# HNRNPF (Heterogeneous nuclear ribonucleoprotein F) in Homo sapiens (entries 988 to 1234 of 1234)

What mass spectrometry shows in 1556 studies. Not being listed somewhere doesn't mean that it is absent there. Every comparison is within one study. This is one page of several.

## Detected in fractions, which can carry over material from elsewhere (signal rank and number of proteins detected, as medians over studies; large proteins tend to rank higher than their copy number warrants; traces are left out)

JEG-3 cells, extracellular vesicles	no. 350 of 1600 (1 study)
brain microvascular endothelial cells, culture medium	no. 360 of 1700 (1 study)
SW480 cells, culture medium	no. 540 of 3700 (2 studies, 320 to 760)
SUP-B15 cells, cell surface	no. 440 of 2300 (1 study)
HEK293 cells, soluble fraction	no. 590 of 4300 (1 study)
N/TERT keratinocytes, cell surface	no. 480 of 2800 (1 study)
JEG-3 cells, extracellular vesicles (Homo sapiens with Zika virus)	no. 360 of 1600 (1 study)
RPMI 8226 cells, cell surface	no. 490 of 2900 (2 studies, 380 to 590)
MDA-MB-231 cells, cytosol	no. 590 of 4200 (1 study)
Huh7 cells, nucleus	no. 590 of 4200 (1 study)
HEK293 cells, nucleus	no. 320 of 1200 (1 study)
MDA-MB-468 cells, culture medium	no. 450 of 2400 (1 study)
SUIT-2 cells, culture medium	no. 410 of 1900 (1 study)
HIPEC cells, extracellular vesicles (Homo sapiens with Human betaherpesvirus 5)	no. 450 of 2300 (1 study)
vascular smooth muscle cells, extracellular vesicles	no. 590 of 3900 (1 study)
retina, lysis buffer extract	no. 630 of 4400 (1 study)
HEK293F cells, cytosol	no. 510 of 2900 (1 study)
virions (Zaire ebolavirus with Homo sapiens)	no. 560 of 3300 (1 study)
primary NK cells, extracellular vesicles	no. 410 of 1700 (1 study)
glioblastoma cells, culture medium	no. 480 of 2300 (2 studies, 470 to 480)
16HBE14o- cells, microvesicles (Homo sapiens with Mycobacteroides abscessus)	no. 670 of 4500 (1 study)
colorectal cancer cell lines, culture medium	no. 640 of 4100 (1 study)
HEK293F cells, sucrose cushion pellet	no. 460 of 2000 (1 study)
C91/PL cells, virions (Homo sapiens with Human T-lymphotropic virus 1)	no. 470 of 2100 (1 study)
HBEC34-KT cells, culture medium	no. 380 of 1400 (1 study)
HT-29 cells, extracellular vesicles	no. 510 of 2300 (1 study)
engineered vascular tissue, soluble extract	no. 960 of 8100 (1 study)
Caco-2 cells, extracellular vesicles	no. 450 of 1700 (1 study)
HCT116 cells, mitochondria	no. 570 of 2700 (1 study)
HEK293F cells, microsomes	no. 650 of 3500 (1 study)
LAPC-4 cells, extracellular vesicles	no. 830 of 5600 (1 study)
iPSC-derived cortical neurons, insoluble fraction	no. 630 of 3200 (1 study)
fetal cortex cerebroids, soluble ECM fraction	no. 600 of 2800 (1 study)
colorectal cancer organoids, culture medium	no. 690 of 3700 (1 study)
BEAS-2B cells, cytoplasm	no. 700 of 3800 (1 study)
TOM-1 cells, cell surface	no. 550 of 2300 (1 study)
MDA-MB-231 cells, extracellular vesicles	no. 520 of 1900 (1 study)
Huh7 cells, cytoplasm	no. 890 of 5700 (1 study)
HEK293 cells, culture medium	no. 590 of 2500 (1 study)
HUVEC, culture medium	no. 670 of 3100 (1 study)
U937 cells, culture medium	no. 560 of 2100 (1 study)
PANC-1 cells, culture medium	no. 650 of 2800 (1 study)
ARPE-19 cells, early endosomes	no. 620 of 2600 (1 study)
HIPEC cells, extracellular vesicles	no. 590 of 2200 (1 study)
NGP cells, plasma membrane	no. 960 of 5500 (1 study)
myotubes, culture medium	no. 650 of 2500 (1 study)
HEK293T cells, microsomes	no. 1000 of 6400 (1 study)
iPSC-derived motor neurons, synaptosomes	no. 760 of 3300 (1 study)
RKO cells, culture medium	no. 620 of 2200 (1 study)
K562 cells, lysosomal insoluble fraction	no. 800 of 3600 (1 study)
HEK293 cells, mitochondria	no. 1000 of 5600 (2 studies, 890 to 1100)
umbilical vein endothelial cells, mitochondria (Homo sapiens with Acinetobacter baumannii)	no. 680 of 2600 (1 study)
bronchial epithelial cells, mucus	no. 870 of 4000 (1 study)
MEG-01 cells, secretome	no. 680 of 2300 (1 study)
liver, RIPA-soluble fraction	no. 670 of 2200 (1 study)
nasal epithelial cells, mucus	no. 890 of 4000 (1 study)
brain, sarkosyl-insoluble fraction	no. 710 of 2500 (1 study)
MDA-MB-231 cells, culture medium	no. 740 of 2700 (1 study)
ARPE-19 cells, late endosomes	no. 710 of 2400 (1 study)
SHEP21N cells, membranes	no. 820 of 3200 (1 study)
retina, RIPA buffer extract	no. 1000 of 4600 (1 study)
lung cancer cell lines, culture medium	no. 950 of 4100 (1 study)
neuroblastoma xenograft, plasma membrane	no. 870 of 3300 (1 study)
cancer-associated fibroblasts, culture medium	no. 980 of 4100 (1 study)
U2OS cells, mitochondrial membranes	no. 940 of 3600 (1 study)
LNCaP cells, extracellular vesicles	no. 1000 of 3800 (1 study)
glioblastoma cells, mitochondria-associated membranes	no. 1500 of 7500 (1 study)
iPSC-derived astrocytes, extracellular vesicles (Homo sapiens with JC polyomavirus)	no. 1000 of 3600 (1 study)
ASC52telo cells, extracellular vesicles	no. 1100 of 3700 (1 study)
NBL-S cells, plasma membrane	no. 1300 of 4800 (1 study)

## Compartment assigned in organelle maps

nucleus	U2OS cells, NCI-H2009 cells, MRC-5 cells, fibroblasts, HEK293 cells, SGBS preadipocytes, HCT116 cells
cytosol (UniProt gives nucleus and nucleoplasm)	SGBS adipocytes, THP-1 cells, iPSC-CMs

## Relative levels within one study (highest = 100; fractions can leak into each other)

hCMEC/D3 cells crude membranes 100, HBMEC/ciB cells crude membranes 71, hCMEC/D3 cells plasma membrane 44, HBMEC/ciB cells plasma membrane 39
induced pluripotent stem cells 100, neural progenitor cells 75, cortical neurons 40
embryoid bodies 100, embryonic stem cells 90, foreskin fibroblasts 56
RS4;11 cells cell surface 100, EBV B lymphoblastoid cells cell surface 56, REH cells cell surface 45, SEM cells cell surface 41, down to TOM-1 cells cell surface 23
A375 cells 100, RPMI-7951 cells 80, SH-4 cells 79, SK-MEL-1 cells 73, down to SK-MEL-3 cells 29
KYSE-270 cells 100, SU.86.86 cells 71, COR-L24 cells 63, TT cells 50
AsPC-1 cells 100, MIA PaCa-2 cells 60, Hs 766T cells 56, PL45 cells 37
stromal vascular fraction 100, white adipose tissue 34, adipocytes 15
HuH-1 cells 100, HLF cells 94, Hep3B cells 89, PH5CH hepatocytes 88, down to SNU-182 cells 46
PANC-1 cells 100, SW1990 cells 87, Panc 10.05 cells 66, HPAC cells 61, down to MIA PaCa-2 cells 27
HuH-1 cells 100, HLF cells 94, Hep3B cells 89, PH5CH cells 87, down to SNU-182 cells 46
GIN8 cells 100, GIN28 cells 70, astrocytes 69, GIN31 cells 47
PANC-1 cells 100, PANC-1 and stellate cell co-culture 88, pancreatic stellate cells 7
PANC-1 cells 100, PANC-1 and stellate cell co-culture 93, pancreatic stellate cells 27
IGROV1 cells 100, ES-2 cells 84, NIH:OVCAR-3 cells 77, A2780 cells 77, down to KURAMOCHI cells 36
reticulocytes 100, bone marrow reticulocytes 81, red blood cells 18
gastric tumor tissue immune cells 100, gastric tumor tissue 81, gastric tumor stroma 39
fractions of neural stem cells: nucleus 100, whole 53, cytosol 41
fractions of aorta: anion exchange early peak 100, whole extract 17, anion exchange late peak 13
fractions of MDA-MB-231 cells: small extracellular vesicles 100, blebbisomes 73, motile vesicles 47, large extracellular vesicles 24

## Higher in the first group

human A1847 ovarian cancer cells | dBET6-resistant vs parental | 1.6x (n=4)
primary human brain astrocytes cultured from healthy cortical tissue | HIV-1 and SARS-CoV-2 co-infection vs mock | 1.3x (n=3)
surgically resected breast tissue from patients with triple-negative breast cancer | triple-negative breast tumor vs matched adjacent non-tumor tissue | 1.9x (n=9)
cultured human cells | FBL knockdown vs scrambled control, 96 h | 1.4x (n=3)
human neocortex-derived neuroepithelial stem cell cultures | 30 days of differentiation vs undifferentiated stem cells | 1.7x (n=3)
human neocortex-derived neuroepithelial stem cell cultures | 60 days of differentiation vs undifferentiated stem cells | 2x (n=3)
microdissected parenchymal regions of pancreas from pancreatic ductal adenocarcinoma patients | neoplastic parenchyma vs histologically healthy acinar parenchyma | 2.2x (n=9)
urea-soluble insoluble fraction of human HEK293 cells transfected with huntingtin exon 1 constructs | Httex1 72Q vs Httex1 16Q | 3.2x (n=3)
human HEK293 cells | formalin fixation vs fresh-frozen, 120 min heat incubation | 2.3x (n=4)
infrarenal abdominal aorta tissue from human adults | aneurysm tissue without thrombus vs control aorta | 3x (n=5)
small extracellular vesicles from the supernatant of human iPSC-derived astrocytes | JC polyomavirus infection (day 14) vs mock infection | 2.2x (n=4)
small extracellular vesicles from the supernatant of human iPSC-derived astrocytes | JC polyomavirus infection (day 21) vs mock infection | 3.2x (n=4)
small extracellular vesicles from the supernatant of human iPSC-derived astrocytes | JC polyomavirus infection (day 28) vs mock infection | 4.3x (n=4)
human Ff-I01 iPSCs differentiated into hepatocyte-like cells in 2D culture | day 7 of differentiation vs day 0 iPSCs | 1.4x (n=3)
formalin-fixed paraffin-embedded liver tissue from patients with hepatocellular carcinoma | lymphocyte-rich hepatocellular carcinoma vs adjacent normal tissue | 1.7x (n=13)
airway cells laser-microdissected from human lung tissue sections | fibrotic uninvolved airways vs non-fibrotic control airways | 1.6x (n=6)
formalin-fixed paraffin-embedded pancreas tissue from people | acinar cell carcinoma vs normal | 2.7x (n=9)
formalin-fixed paraffin-embedded pancreas tissue from people | pancreatoblastoma vs normal | 3.4x (n=9)
formalin-fixed paraffin-embedded pancreas tissue from people | pancreatic ductal adenocarcinoma vs normal | 1.9x (n=9)
human induced pluripotent stem cell-derived retinal pigment epithelium monolayers | 48 h after enzymatic dissociation vs undissociated monolayer | 1.4x (n=3)
full-thickness skin biopsies from leg wounds of healthy older adults | 7 days after wounding vs 1 day after wounding | 1.4x (n=14)
sonicate fluid from arthroplasty components removed at revision surgery from people | periprosthetic joint infection vs non-infectious arthroplasty failure | 1.7x (n=24)
human SW620 colorectal adenocarcinoma cells vs human SW480 colorectal adenocarcinoma cells | SW620 vs SW480 cells | 1.7x (n=3)
laser-microdissected grey matter of temporal cortex from human post-mortem brain | semantic dementia vs non-demented controls | 1.7x (n=22)
culture supernatant of human U937 cells | TNF plus Smac mimetic plus IDN-6556 (3 h) vs untreated | 1.8x (n=4)
culture supernatant of human U937 cells | TNF plus Smac mimetic plus IDN-6556 (7 h) vs untreated | 1.9x (n=4)

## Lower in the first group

human bone marrow-derived mesenchymal stromal cells expanded in culture | adipogenic differentiation (14 days) vs undifferentiated | 1.9x (n=5)
human cerebral organoids derived from stem cells | day 25 vs day 0 of differentiation | 1.6x (n=4)
human cerebral organoids derived from stem cells | day 43 vs day 0 of differentiation | 1.8x (n=4)
human cerebral organoids derived from stem cells | day 70 vs day 0 of differentiation | 2.3x (n=4)
human cerebral organoids derived from stem cells | day 120 vs day 0 of differentiation | 2.2x (n=4)
cortical neurons differentiated from human induced pluripotent stem cells vs neural progenitor cells differentiated from human induced pluripotent stem cells | neurons vs neural progenitor cells | 1.8x (n=6)
10-week cortical organoids differentiated from human induced pluripotent stem cells vs human induced pluripotent stem cells (UCLiOO017-A-1 line) | cortical organoids (IDMA medium) vs undifferentiated iPSCs | 2.6x (n=3)
10-week cortical organoids differentiated from human induced pluripotent stem cells vs human induced pluripotent stem cells (UCLiOO017-A-1 line) | cortical organoids (BrainPhys medium) vs undifferentiated iPSCs | 1.9x (n=3)
human neural stem cells differentiated in culture for 14 days vs human neural stem cells in culture | 14 days of differentiation (PBS) vs undifferentiated | 1.5x (n=3)
conditioned medium of human DiFi colorectal cancer cells | 3D bioreactor vs 2D plate culture, exomeres | quantified only in Exomere 2D (n=3)
conditioned medium of human DiFi colorectal cancer cells | 3D bioreactor vs 2D plate culture, supermeres | 3.6x (n=3)
frontal cortex tissue homogenates from human donors | cerebral amyloid angiopathy vs non-demented controls (Braak 0-3) | 1.5x (n=5)
lysosomes purified from human HEK293T cells | LYSET knockout vs wild type | 2.2x (n=3)
human induced pluripotent stem cells undergoing hepatogenic differentiation | day 12 of hepatogenic differentiation vs day 0 undifferentiated | 1.9x (n=4)
human induced pluripotent stem cells undergoing hepatogenic differentiation | day 12 of HC3X differentiation vs day 0 undifferentiated | 1.6x (n=4)
human induced pluripotent stem cells undergoing hepatogenic differentiation | day 20 of HC3X differentiation vs day 0 undifferentiated | 2.5x (n=4)
human hTERT RPE-1 retinal pigment epithelial cells | ionizing radiation-induced senescence vs proliferating cells | 2.8x (n=4)
polysomes isolated from human Huh7 cells | poliovirus (4 h) vs mock | quantified only in Mock (n=3)
proliferative early-passage human IMR90 lung fibroblasts | Inflachromene (5 days) vs untreated | 2x (n=3)
human hiPSC-derived Ngn2-induced neurons vs human hiPSCs | Ngn2-induced neurons (18 days) vs hiPSCs | 5x (n=2)
H9 human embryonic stem cells differentiating into induced neurons by NGN2 induction | day 1 vs day 0 of neuronal differentiation | 1.3x (n=2)
H9 human embryonic stem cells differentiating into induced neurons by NGN2 induction | day 2 vs day 0 of neuronal differentiation | 1.6x (n=2)
H9 human embryonic stem cells differentiating into induced neurons by NGN2 induction | day 4 vs day 0 of neuronal differentiation | 1.9x (n=2)
H9 human embryonic stem cells differentiating into induced neurons by NGN2 induction | day 6 vs day 0 of neuronal differentiation | 2x (n=2); this study has 3 more such comparisons
human iPSC-derived NGN2-induced glial-free excitatory neurons (igNeurons) differentiated from iPSCs | 9 days of differentiation vs undifferentiated iPSCs | 2.3x (n=3)
human iPSC-derived NGN2-induced glial-free excitatory neurons (igNeurons) differentiated from iPSCs | day 40 neurons vs undifferentiated iPSCs | 6.4x (n=3)
human iPSC-derived cells carrying doxycycline-inducible NGN2, cultured feeder-free | day 7 of neuronal induction vs undifferentiated iPSCs | 2.3x (n=3)
human iPSC-derived cells carrying doxycycline-inducible NGN2, cultured feeder-free | day 14 of neuronal induction vs undifferentiated iPSCs | 2.2x (n=3)
human iPSC-derived cardiomyocytes | day 60 vs day 5 of maturation, wild type | 2.9x (n=3)
human iPSC-derived endothelial cells vs human induced pluripotent stem cells | iPSC-derived endothelial cells (day 21) vs undifferentiated iPSCs | 2.2x (n=3)
human induced pluripotent stem cells differentiated into keratinocytes in culture | day 17 of differentiation vs day 0 | 1.5x (n=5)
human KOLF2.1J iPSCs differentiated into neurons in culture | day 7 of neuronal differentiation vs undifferentiated iPSCs | 2.8x (n=5)
human KOLF2.1J iPSCs differentiated into neurons in culture | day 10 of neuronal differentiation vs undifferentiated iPSCs | 3.1x (n=5)
human KOLF2.1J iPSCs differentiated into neurons in culture | day 14 of neuronal differentiation vs undifferentiated iPSCs | 4x (n=5)
human KOLF2.1J iPSCs differentiated into neurons in culture | day 21 of neuronal differentiation vs undifferentiated iPSCs | 4.9x (n=5)
human KOLF2.1J iPSCs differentiated into neurons in culture | day 28 of neuronal differentiation vs undifferentiated iPSCs | 4x (n=5)
human NGN3-inducible iPSC-derived neurons (NGN3m line) differentiated in culture | day 5 vs day 0 of doxycycline-induced NGN3 differentiation | 1.6x (n=3)
NP-40-soluble proteins of human K562 cells | heat shock (0 h recovery) vs mock shock | 1.3x (n=3)
NP-40-soluble proteins of human K562 cells | heat shock (1 h recovery) vs mock shock | 1.3x (n=3)
NP-40-soluble proteins of human K562 cells | heat shock (2 h recovery) vs mock shock | 1.3x (n=3)
NP-40-soluble proteins of human K562 cells | heat shock (3 h recovery) vs mock shock | 1.4x (n=3)
lysosomes isolated by Lyso-IP from human K562 CRISPRi cells (total lysosomal extract) | MYLIP knockdown vs non-targeting control | 1.3x (n=3)
lysosomes isolated by Lyso-IP from human K562 CRISPRi cells (total lysosomal extract) | ATP6V1E1 knockdown vs non-targeting control | 2x (n=3)
immortalized human KM155C25 skeletal muscle satellite cells | differentiation day 3 (72 h) vs proliferating myoblasts (day -1) | 1.4x (n=3)
immortalized human KM155C25 skeletal muscle satellite cells | differentiation day 4 (96 h) vs proliferating myoblasts (day -1) | 1.6x (n=3)
RNA-crosslinked protein interphase (OOPS) from human KU812 cells | RUNX1 depletion vs control | 1.5x (n=3)
human LUHMES cells differentiated towards neurons in culture | day 15 of differentiation vs day 0, wild type | 2.6x (n=3)
membrane proteins from human lung adenocarcinoma cell lines | CL1-5 cell line vs CL1-0 cell line | quantified only in CL1-0 (n=3)
monocyte-derived myeloid cells from healthy human blood donors vs monocytes from healthy human blood donors | M2 macrophages vs monocytes | 2.1x (n=3)
human MDA-MB-231 breast cancer cells | palbociclib (7 days) vs DMSO, in serum-containing medium | 2.1x (n=2)
human MDA-MB-231 breast cancer cells | palbociclib (7 days) vs DMSO, serum-free medium for the last 24 h | 1.5x (n=3)
human MDA-MB-435 cells | CPYPP (10 µM, 24 h) vs untreated | 1.6x (n=2)
surface proteins of human monocyte-derived macrophages differentiated in culture from CD14+ blood monocytes | interferon gamma (M1 polarisation) vs M-CSF-only control | 1.6x (n=2)
human iPSC-derived patterned motor neurons | differentiation time point 10 vs time point 1 | 2.4x (n=2)
primary human myotubes differentiated in culture from skeletal muscle myoblasts in serum-free medium | day 10 vs day 1 of differentiation, without IGF1 | 1.6x (n=4)
human PC3 prostate cancer cells vs human RWPE-1 benign prostate epithelial cells | PC3 prostate cancer cells vs benign RWPE-1 cells, both in MEM | 1.5x (n=3)
human erythrocytes isolated from peripheral blood vs human circulating reticulocytes isolated from peripheral blood | erythrocytes vs circulating reticulocytes | 4.9x (n=4)
human ReNcell neural stem cells differentiated into neurons | day 3 vs day 0 of neuronal induction, 2D culture | 1.4x (n=2)
human ReNcell neural stem cells differentiated into neurons | day 8 vs day 0 of neuronal induction, 2D culture | 1.7x (n=2)
human ReNcell neural stem cells differentiated into neurons | day 18 vs day 0 of neuronal induction, 2D culture | 1.9x (n=2)
human ReNcell neural stem cells differentiated into neurons | day 18 vs day 0 of neuronal induction, 3D culture | 1.3x (n=2)
human RPE1 cells arrested in G1 with palbociclib | palbociclib 6 days vs 2 days | 1.4x (n=3)
human RPE1 cells arrested in G1 with palbociclib | palbociclib alone (enlarged) vs palbociclib plus Torin1 for 6 days | 1.4x (n=3)
human SH-SY5Y neuroblastoma cells | differentiated vs undifferentiated, wild type | 1.5x (n=3)
human SH-SY5Y neuroblastoma cells | retinoic acid in 3% FBS for 6 days vs undifferentiated | 1.6x (n=3)
formalin-fixed paraffin-embedded testis biopsies from men with azoospermia | Sertoli cell only syndrome vs obstructive azoospermia with normal spermatogenesis | 2x (n=9)
culture supernatant of human THP-1 cells | TNF plus cycloheximide (4 h) vs before treatment | 1.7x (n=4)
human WI-38 fibroblast cells | aging vs control | 2x

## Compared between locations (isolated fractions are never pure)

Homo sapiens | primary adipocytes vs stromal vascular fraction | 5.8x lower (n=7)
guanidine-HCl extracts of thoracic aortic aneurysm tissue from patients | anion exchange early peak vs protein extract | 6x higher (n=3)
guanidine-HCl extracts of thoracic aortic aneurysm tissue from patients | anion exchange late peak vs early peak | 7.1x lower (n=3)
Homo sapiens culture medium | CAF secretome vs colorectal cancer cell secretome | 1.4x lower (n=9)
Homo sapiens CD4+ T cells | nucleus vs cytosol, resting cells | 1.8x higher (n=3)
microdissected layers of human developing neocortex | cortical plate vs ventricular zone | 2x lower (n=4, technical repeats)
Homo sapiens cultured cells | nucleus vs cytoplasm in mock-infected cells | 18x higher (n=4)
Homo sapiens | embryonic stem cells vs foreskin fibroblasts | 1.5x higher (n=3)
laser-microdissected epithelial cells from human fallopian tube lesions and high-grade serous carcinoma | FOXJ1-positive vs FOXJ1-negative epithelium | 2x higher (n=25)
Homo sapiens | foreskin fibroblasts vs H9 embryonic stem cells | 1.6x lower (n=3)
Homo sapiens | foreskin fibroblasts vs HS980 embryonic stem cells | 1.6x lower (n=3)
Homo sapiens foreskin fibroblasts | nuclear vs cytoplasmic fraction, mock-infected | 7.2x higher (n=3)
Homo sapiens | tumor cell regions vs cancer-associated fibroblast regions | 2x higher (n=3)
Homo sapiens HBMEC/ciB cells | plasma membrane vs crude membrane in HBMEC/ciB cells | 1.7x lower (n=3)
Homo sapiens hCMEC/D3 cells | plasma membrane vs crude membrane in hCMEC/D3 cells | 2.4x lower (n=3)
Homo sapiens HEK293F cells | nuclear fraction vs cytoplasmic fraction | 18x higher (n=4)
human HEK293T cells expressing cleavable epitope-tagged SEC61b | microsomes vs cell lysate | 1.6x higher (n=3)
Homo sapiens | HUVECs vs iPSCs | 2.3x lower (n=3)
Homo sapiens iPSC-derived cortical neurons | neurites vs somata, wild-type ZNF804A | 1.6x lower (n=5)
extracellular vesicles from conditioned medium of human Jurkat cells | 100,000 g pellet vs 10,000 g pellet | 1.7x lower (n=3)
Homo sapiens | KURAMOCHI vs OVSAHO cells | 2.1x lower (n=6)
Homo sapiens | KURAMOCHI vs NIHOVCAR3 cells | 2.1x lower (n=6)
Homo sapiens | KURAMOCHI vs CAOV3 cells | 1.9x lower (n=6)
sorted cells of the IDH1-mutant astrocytoma-derived line LGG275 after growth factor withdrawal | CD44-negative GLAST-negative oligodendrocyte-like cells vs CD44-positive GLAST-positive astrocyte-like cells | 1.7x higher (n=3)
laser-microdissected formalin-fixed paraffin-embedded lung sections from people with idiopathic pulmonary fibrosis | blood vessels vs alveoli | 2.2x lower (n=3)
extracellular vesicles from human MDA-MB-231 breast cancer cells | MoVes vs small EVs | 2.1x lower (n=3)
human neural stem cells | nucleus vs whole cell input | 1.8x higher (n=4)
human neural stem cells | nucleus vs cytosol | 2.3x higher (n=4)
Homo sapiens | hSYN1::dTomato+ neurons vs SOX2::EGFP+ progenitors at day 60 | 1.4x lower (n=3)
Homo sapiens | stroma vs tumor epithelium | 2.7x lower (n=15)
Homo sapiens cell surface | RS4;11 B-ALL cells vs EBV B lymphoblastoid cells | 1.7x higher (n=3)
Homo sapiens | skull vs vertebra | 1.7x lower (n=15)
human SW480 colorectal cancer cells | large extracellular vesicles vs cell lysate | 54x lower (n=3)
human SW480 colorectal cancer cells | small membrane-bound remnants vs cell lysate | 8.4x lower (n=3)
human SW620 colorectal cancer cells | small extracellular vesicles vs cell lysate | 79x lower (n=3)
human SW620 colorectal cancer cells | large extracellular vesicles vs cell lysate | 19x lower (n=3)
human SW620 colorectal cancer cells | small membrane-bound remnants vs cell lysate | 5.1x lower (n=3)
Homo sapiens trophectoderm stem cells | extracellular vesicles vs whole cell lysate | 3.6x lower (n=6)
Homo sapiens | whole adipose tissue vs stromal vascular fraction | 2.7x lower (n=7)

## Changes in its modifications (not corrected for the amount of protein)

S104 phosphorylation (P52597): human BL-2 Burkitt lymphoma cells | 30 min anti-IgM stimulation vs unstimulated, both with DMSO solvent | 4.3x higher (n=2)
S104 phosphorylation (P52597): human cardiac myocytes (HCM) in culture | 10% serum (10 min) vs untreated | 1.6x higher (n=4)
S104 phosphorylation (P52597): human Jurkat T cells | activation for 15 min vs unstimulated | 2x higher (n=3)
S104 phosphorylation (P52597): human Jurkat T cells | activation for 6 h vs unstimulated | 5x higher (n=3)
S104 phosphorylation (P52597): human Jurkat T cells | activation for 18 h vs unstimulated | 3.6x higher (n=3)
S104 phosphorylation (P52597): human OVCAR-8 ovarian cancer cells | brigatinib (2.5 µM, 24 h) vs untreated | 1.8x lower (n=3)
S104 phosphorylation (P52597): human PANC-1 pancreatic carcinoma cells | vvDD-IL2 vaccinia virus infection vs mock | 1.6x higher (n=4)
S104 phosphorylation (P52597): human pancreatic ductal adenocarcinoma cells | copanlisib plus subasumstat (24 h) vs vehicle control (24 h) | 1.5x higher (n=3)
S104 phosphorylation (P52597): human SW837 colorectal cancer cells | MRTX1257 (24 h) vs DMSO | 1.3x higher (n=4)
S107 phosphorylation (P52597): human PANC-1 pancreatic carcinoma cells | vvDD-IL2 vaccinia virus infection vs mock | 1.9x higher (n=4)
S187 phosphorylation (P52597): human DLD-1 cells | 10% serum (10 min) vs untreated | 2.7x lower (n=4)
S187 phosphorylation (P52597): human pluripotent stem cells differentiating into cerebral organoids | 1 day vs 0 min of differentiation | 1.5x lower (n=4)
S187 phosphorylation (P52597): human pluripotent stem cells differentiating into cerebral organoids | 4 days vs 0 min of differentiation | 1.4x lower (n=4)
S187 phosphorylation (P52597): human pluripotent stem cells differentiating into cerebral organoids | 8 days vs 0 min of differentiation | 1.7x lower (n=4)
S195 phosphorylation (P52597): human PANC-1 pancreatic carcinoma cells | vvDD-IL2 vaccinia virus infection vs mock | 1.6x higher (n=4)
S203 phosphorylation (P52597): human BL-2 Burkitt lymphoma cells | 30 min anti-IgM stimulation vs unstimulated, both with DMSO solvent | 1.6x lower (n=2)
Y210 tyrosine phosphorylation (P52597): human TMD8 B-cell lymphoma cells expressing analog-sensitive CSK-T266G | 3-IB-PP1 (15 min) vs DMSO | 1.9x lower (n=2)
Y210 tyrosine phosphorylation (P52597): human TMD8 B-cell lymphoma cells | CSK inhibitor (15 min) vs DMSO | 1.8x lower (n=3)
Y210 tyrosine phosphorylation (P52597): human TMD8 B-cell lymphoma cells | CSK inhibitor (120 min) vs DMSO | 1.5x lower (n=3)
Y246 tyrosine phosphorylation (P52597): human DOHH2 B-cell lymphoma cells | CSK inhibitor (120 min) vs DMSO | 1.5x lower (n=3)
Y266 phosphorylation (P52597): human SW620 colorectal carcinoma cells | regorafenib, selumetinib, vemurafenib and GDC-0994 combination vs vehicle | 2.2x higher (n=2)
Y276 phosphorylation (P52597): human SW620 colorectal carcinoma cells | regorafenib, selumetinib, vemurafenib and GDC-0994 combination vs vehicle | 1.7x higher (n=2)